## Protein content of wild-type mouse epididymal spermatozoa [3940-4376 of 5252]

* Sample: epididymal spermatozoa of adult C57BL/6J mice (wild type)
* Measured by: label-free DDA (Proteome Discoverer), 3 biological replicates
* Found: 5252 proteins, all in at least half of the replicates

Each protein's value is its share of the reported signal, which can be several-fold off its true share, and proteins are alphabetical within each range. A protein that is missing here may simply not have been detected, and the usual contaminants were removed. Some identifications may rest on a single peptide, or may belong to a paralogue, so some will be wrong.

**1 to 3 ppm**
symbol	accession
1110004F10Rik	D3YVR9
2900092C05Rik	Q5I0V9
6430548M08Rik	Q3TA40
A2ml1	Q3UU35
Aak1	Q3UHJ0
Abca15	E9PWH4
Abcc3	B2RX12
Abcg3	Q99P81
Abi1	Q8CBW3
Acte1	D3YYH9
Aftph	H3BKM5
Agl	F8VPN4
Agpat5	Q9D1E8
Aif1	O70200
Ak5	A0A0G2JGN7
Akap8	Q9DBR0
Alg1	Q921Q3
Alg3	A0A338P6V1
Amfr	Q9R049
Ankrd60	A2AMD2
Antkmt	Q501J2
App	A0A2I3BQZ9
Araf	P04627
Arfgap3	A0A0R4J0T8
Arfrp1	Q8BXL7
Arhgap18	Q8K0Q5
Arhgef33	Q8BW86
Arl8a	Q8VEH3
Asns	Q61024
Ate1	J3QNU1
Atg5	Q99J83
Atp6v0c	P63082
Atpaf1	H3BLL2
Atxn10	P28658
Avpi1	Q9D7H4
Bax	A0A1B0GS13
Baz1b	Q9Z277
Bbof1	Q3V079
Bcl2l14	Q9CPT0
Bet1l	A0A1B0GR53
Bgn	P28653
Bsph1	B7ZWD1
C1galt1c1	Q9JMG2
C1qb	P14106
C7	D3YXF5
C9	H3BKN4
Cant1	Q8VCF1
Card19	Q9D1I2
Cbx1	P83917
Ccdc116	A0A338P7I8
Ccdc179	J3QM76
Ccdc25	Q78PG9
Ccdc7a	Q9D541
Ccnyl1	D3YUJ3
Cd14	P10810
Cd37	A0A1B0GS72
Cd5l	Q9QWK4
Cdc42bpb	Q7TT50
Cdk5	P49615
Cdk5rap3	Q99LM2
Cenpv	Q9CXS4
Cep72	A0A1Y7VJU1
Ces2g	E9PV38
Cfap141	Q9D9D9
Cfhr4	E9Q8B6
Cfi	Q61129
Cftr	E9PVD7
Chchd1	Q9CQA6
Cherp	G5E8I8
Chm	Q9QXG2
Chmp1a	Q921W0
Cklf	A0A1D5RMJ6
Clcc1	A2AEM2
Cltb	Q6IRU5
Cmtm4	Q8CJ61
Cnot1	Q6ZQ08
Cntn1	P12960
Cog2	Q921L5
Cog5	Q8C0L8
Coq10a	A0A1W2P7J1
Cox7a2l	Q61387
Cpsf1	Q9EPU4
Cpt1c	Q8BGD5
Crip2	Q9DCT8
Cstf1	Q99LC2
Cygb	Q9CX80
Dcps	Q9DAR7
Dctn4	Q8CBY8
Dctn6	Q9WUB4
Dcxr	Q91X52
Ddi2	A2ADY9
Defb14	Q7TNV9
Defb37	Q7TMD2
Dgke	F2Z490
Dkc1	Q9ESX5
Dmxl2	Q8BPN8
Dnah14	A0A140LIJ4
Dock8	Q8C147
Dpp8	Q80YA7
Dst	A0A087WSP0
Ecsit	Q9QZH6
Eefsec	A0A0N4SUV6
Ei24	V9GXH2
Eif2a	Q8BJW6
Eml4	F8WJ93
Entpd5	Q3TQC7
Epb41l2	O70318
Epn1	Q80VP1
Erg28	Q9ERY9
Exoc1	Q6P1Y9
Exoc2	Q9D4H1
Exoc3	Q6KAR6
Exosc6	Q8BTW3
F8a1	Q00558
Fads3	A0A494BB03
Fam221a	Q8C790
Fam228b	Q497Q6
Fgfr1op2	Q9CRA9
Foxred1	Q3TQB2
Frk	Q922K9
Fscn1	Q61553
Fubp1	A0A0G2JFY5
Fubp3	A2AJ72
Fxr2	A0A991EKZ2
Galt	A0A8V5KX58
Gar1	D3YZ09
Gbp2	Q9Z0E6
Gck	P52792
Gga2	Q6P5E6
Gga3	S4R2D2
Glmp	H9H9R4
Gls	D3Z7P4
Gltp	D3Z1H8
Gm36245	A0A2R8VHJ9
Gm45861	A0A1B0GRY3
Gmfg	Q9ERL7
Golga3	E9QP99
Golm1	Q91XA2
Golph3	Q9CRA5
Gorasp1	Q91X51
Gpam	Q61586
Gpm6a	P35802
Gpr107	Q8BUV8
Gpr108	Q91WD0
Gprc5a	Q8BHL4
Gsto1	O09131
Gxylt1	Q3UHH8
Hacl1	Q9QXE0
Hectd3	Q3U487
Hgs	Q99LI8
Hspa13	Q8BM72
Ido1	P28776
Ifi35	Q9D8C4
Ifitm3	Q9CQW9
Ighg3	A0A1Y7VJN6
Igtp	Q9DCE9
Inka2	Q80VY2
Ints1	Q6P4S8
Ints5	Q8CHT3
Iqcf1	Q9D9K8
Iqck	E9PUC1
Itih4	E9Q5L2
Itsn1	E9Q3I4
Jpt2	Q6PGH2
Kcnt2	D3Z592
Kif2a	P28740
Kpna4	O35343
Lama2	Q60675
Lama4	P97927
Ldah	A0A1W2P7T7
Lig3	Q3UC82
Lipt1	Q8VCM4
Lmf1	Q3U3R4
Lmntd1	E9PY33
Lpgat1	Q91YX5
Lrrc9	A0A1Y7VNX5
Lsm3	P62311
Mad1l1	Q9WTX8
Maea	Q4VC33
Map1s	A0A1D5RLY6
Map6d1	Q14BB9
Mapre3	Q6PER3
Mavs	Q8VCF0
Mboat2	Q8R3I2
Mcam	Q8R2Y2
Mcur1	Q9CXD6
Mgst3	Q9CPU4
Mindy1	Q76LS9
Mpp7	Q8BVD5
Mpped2	B1APT1
Mprip	P97434
Mrpl10	Q3TBW2
Mrpl14	Q9D1I6
Mrpl16	Q99N93
Mrpl21	Q9D1N9
Mrpl23	A0A1B0GSZ9
Mrpl27	Q99N92
Mrpl35	Q9CQL6
Mrpl4	Q9DCU6
Mrpl41	Q9CQN7
Mrpl49	Q9CQ40
Mrpl53	Q9D1H8
Mrpl54	Q9CPW3
Mrpl58	A2A6T4
Mrps18b	Q99N84
Mrps21	P58059
Mrps35	Q8BJZ4
Mrps5	Q99N87
Ms4a13	Q5FWC3
Msi2	Q920Q6
Msmo1	Q9CRA4
Mtfr1l	Q9CWE0
Mtg1	Q8R2R6
Mtor	Q9JLN9
Mvk	Q3UEB4
Mycbp2	Q7TPH6
Myh14	Q6URW6
Mylk4	Q5SUV5
Ndrg2	A0A2I3BPW0
Necap2	Q9D1J1
Nek9	Q8K1R7
Nenf	Q9CQ45
Neu1	O35657
Nhp2	Q9CRB2
Nolc1	A0A286YDA2
Nop2	E9QN31
Npw	F7B5D6
Nqo1	Q64669
Nrcam	A0A1W2P6Z1
Nsmf	F6TKU5
Ntpcr	Q9CQA9
Nucks1	A0A087WRY3
Nudcd1	Q6PIP5
Nudt16	Q6P3D0
Nup88	Q8CEC0
Nxpe4	Q52KP5
Or4a68	Q8VG73
Osbpl2	Q8BX94
Otud6a	Q6IE21
P2rx4	D3Z5U5
Pacs1	Q8K212
Pak1	O88643
Palld	Q9ET54
Pals1	Q9JLB2
Paqr9	Q6TCG2
Pate2	A0A1L1SRF3
Pbdc1	Q9D0B6
Pcbd1	P61458
Pcolce	A0A0G2JE29
Pcyt2	Q922E4
Pdcl3	Q8BVF2
Pde12	Q3TIU4
Pdgfrb	P05622
Pdp2	Q504M2
Pds5b	F8WHU5
Pef1	Q8BFY6
Pelp1	Q9DBD5
Pex5	D3Z600
Pfdn2	O70591
Phykpl	Q8R1K4
Pigo	F6WGA5
Pigu	Q3TAA8
Pik3c3	E9QLS6
Pip4k2a	O70172
Pkd2l2	Q9JLG4
Pklr	G3X925
Plcb4	Q91UZ1
Plch1	Q4KWH5
Plscr3	Q9JIZ9
Pm20d1	Q8C165
Pnkd	Q69ZP3
Pnkp	Q9JLV6
Pnpla6	Q3TRM4
Pofut2	Q8VHI3
Poglut3	G5E897
Polq	Q8CGS6
Polr2c	A0A1D5RML8
Pon3	Q62087
Ppfia1	B2RXQ2
Ppp1r10	Q80W00
Prg4	A0A0R4J207
Prkaa1	Q3TUQ7
Prkacb	P68181
Prph	G5E846
Prr15	Q9D1T5
Prr27	Q3SYJ2
Prrc2c	A0A0A0MQ79
Prss38	Q3UKY7
Psmg2	Q9EST4
Ptar1	A0A494BBC8
Ptbp2	Q91Z31
Pten	A0A024QYR9
Ptp4a2	O70274
Ptpn2	Q06180
Ptprj	E9Q4S7
Ptrh1	Q8BW00
Pxylp1	Q8BHA9
Q8BN57	Q8BN57
Q9CR34	Q9CR34
Q9CWB7	Q9CWB7
Qki	Q9QYS9
Rab17	P35292
Rab3gap1	Q80UJ7
Rab3gap2	A0A0A6YWM5
Raver1	Q9CW46
Reep3	Q99KK1
Reps1	F6R6F1
Rimoc1	Q8BR90
Rint1	Q8BZ36
Rit1	P70426
Rnase4	Q8C7E4
RO60	O08848
Rpa2	Q62193
Rragc	Q99K70
Rras2	P62071
S100a1	Q91V77
S100a4	A0A0G2JGD2
Sars2	Q9JJL8
Sart1	Q9Z315
Scai	Q8C8N2
Scd1	P13516
Scrn3	Q3TMH2
Sdhaf4	Q8BTE0
Serpinb2	P12388
Sgip1	F7CPX0
Shpk	Q9D5J6
Skic3	F8VPK0
Slc12a2	E9QM38
Slc1a5	Q9ESU7
Slc25a27	Q9D6D0
Slc25a32	Q8BMG8
Slc27a1	Q60714
Slc2a1	P17809
Slc30a7	Q9JKN1
Slc31a2	Q9CPU9
Slc35a2	A2AER4
Slc35d1	A0A217FL58
Slc44a1	A2AMH4
Slc44a4	Q91VA1
Slc4a2	A0A0R4J101
Slc6a15	Q8BG16
Slc7a6	Q8BGK6
Slc9a6	A1L3P4
Smarcd2	Q99JR8
Smim1	P0C8K7
Smok3b	C0HKC9
Snap29	Q9ERB0
Snf8	A2A6M1
Snrnp70	A0A1B0GRR8
Snrpc	Q62241
Snx18	Q8C788
Snx9	Q91VH2
Sorbs1	E9QNA7
Spata31d1b	E9QA57
Spink13	Q3UTS8
Spryd7	Q3TFQ1
Sptbn2	Q68FG2
Sptbn4	E9PX29
Srgap2	Q91Z67
Srp14	A2AUM6
Srp19	Q9D104
Srp68	Q8BMA6
Srprb	P47758
Srsf6	Q3TWW8
Stam	P70297
Stat5b	P42232
Stc1	O55183
Stk4	Q9JI11
Sts	P50427
Stx6	Q9JKK1
Sumf1	E9Q265
Sumo1	P63166
Supt16	G3X956
Surf6	P70279
Susd2	Q9DBX3
Syap1	Q9D5V6
Syk	E9PWE9
Tap1	Q3TBA3
Tbc1d1	Q60949
Tbc1d19	Q8VDV7
Tbce	Q8CIV8
Tcof1	O08784
Tgoln2	Q62314
Thoc1	Q8R3N6
Thyn1	Q8BJZ7
Timm10	P62073
Timm22	E9PXB9
Timm9	Q9WV98
Tjp2	A0A3B2WBH9
Tln2	A0A1L1SQ51
Tmbim4	Q9DA39
Tmdd1	A0A1Y7VIT9
Tmem141	A2AJB2
Tmem143	Q8VD26
Tmem160	Q9D938
Tmem260	A0A2I3BQY6
Tmem59	Q9QY73
Tmem87a	Q8BXN9
Tmsb4x	P20065
Topaz1	E5FYH1
Tor1a	Q9ER39
Tor1b	Q9ER41
Tor2a	Q8R1J9
Trappc1	B1ASW5
Trappc14	Q3UTZ3
Trappc6b	Q9D289
Trim14	Q8BVW3
Tstd3	Q9D0B5
Ttc1	Q91Z38
Twf2	Q9Z0P5
Uap1	Q91YN5
Ube4b	Q9ES00
Ubtd1	Q91WB7
Ufm1	D3YW97
Unc13b	A0A140LJ69
Unc45a	A0A5K1VVS7
Upk1b	Q9Z2C6
Uqcc5	Q8C1Q6
Usp39	Q3TIX9
Usp47	A0A1L1SV73
Vash2	Q8C5G2
Vps4b	P46467
Vrk1	A0A1Y7VMH3
Vti1a	O89116
Wasf2	Q8BH43
Wdr35	Q8BND3
Wdr37	Q8CBE3
Wfdc11	A2A5H7
Wfdc3	Q14AE4
Wfs1	Q3UN10
Xdh	Q00519
Ybx1	P62960
Ybx3	Q9JKB3
Zbtb1	Q91VL9
Zdhhc3	A0A571BEV7
Znf207	Q9JMD0
Zyx	Q62523